## Activator of Hsp90 ATPase homolog 1-like protein (C18A11.1), Caenorhabditis elegans

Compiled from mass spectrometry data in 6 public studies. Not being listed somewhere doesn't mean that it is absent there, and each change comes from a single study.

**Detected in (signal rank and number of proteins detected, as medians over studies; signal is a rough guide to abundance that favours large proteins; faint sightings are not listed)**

whole body	no. 3000 of 5700 (2 studies, 2500 to 3500)
young adult	no. 3300 of 4900 (1 study)
whole organism	no. 3400 of 5300 (1 study)

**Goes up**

UV-B (60 mJ/cm2, 6 h) vs mock treatment, in whole L1 larvae of Caenorhabditis elegans (wild type N2): 3.5x (n=5)
UV-B (60 mJ/cm2, 6 h) vs mock treatment, in whole L1 larvae of Caenorhabditis elegans lin-52(n771) mutants: 2.9x (n=5)
ufd-3 mutant vs wild type, in whole Caenorhabditis elegans worms: 2.6x (n=3)

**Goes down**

adult day 12 vs adult day 2, both control RNAi, in whole adult Caenorhabditis elegans worms fed E. coli HT115: 1.8x (n=5)